# hisA (1-(5-phosphoribosyl)-5-[(5-phosphoribosylamino)methylideneamino] imidazole-4-carboxamide isomerase), Pseudomonas putida

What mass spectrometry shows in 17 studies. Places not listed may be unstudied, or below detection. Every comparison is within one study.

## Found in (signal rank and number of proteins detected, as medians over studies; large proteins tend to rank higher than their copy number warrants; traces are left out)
• cultured cells [no. 380 of 2000 (16 studies, middle half 350 to 440)]

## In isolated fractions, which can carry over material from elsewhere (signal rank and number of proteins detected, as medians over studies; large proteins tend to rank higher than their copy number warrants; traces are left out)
• cultured cells, membranes [no. 600 of 2400 (1 study)]

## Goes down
• membrane-enriched fraction of cultured Pseudomonas putida BIRD-1 ΔaepXVW mutant cells | 2-aminoethylphosphonate as sole phosphorus source vs low phosphate | 2.1-fold (n=3)
• Pseudomonas putida KT2440 wild-type strain cultures | acetate vs glucose as carbon source | 4.4-fold (n=3)
• Pseudomonas putida KT2440 wild-type strain cultures | glucose with acetate vs glucose alone | 1.6-fold (n=3)
• Pseudomonas putida KT2440 engineered strain 2595 | 48 h vs 8 h in deepwell plates | 2.7-fold (n=3)
• Pseudomonas putida KT2440 engineered strain 2595 | 48 h vs 8 h in tubes | 1.7-fold (n=3)
• Pseudomonas putida KT2440 cells | 0.5 uM PQQ vs DMSO, start-phase culture | 1.6-fold (n=4)
• Pseudomonas putida KT2440 cells | 50 uM PQQ vs DMSO, start-phase culture | 2.7-fold (n=4)
• genome-reduced Pseudomonas putida KT2440 SEM1.4 cells grown on acetate minimal medium | acetate-evolved clone vs parental strain, both grown in 100 mM acetate | 15-fold (n=4)
• genome-reduced Pseudomonas putida KT2440 SEM1.4 cells grown on acetate minimal medium | gacA E197K and fabB L77P double mutant vs parental strain, both grown in 100 mM acetate | 2.2-fold (n=4)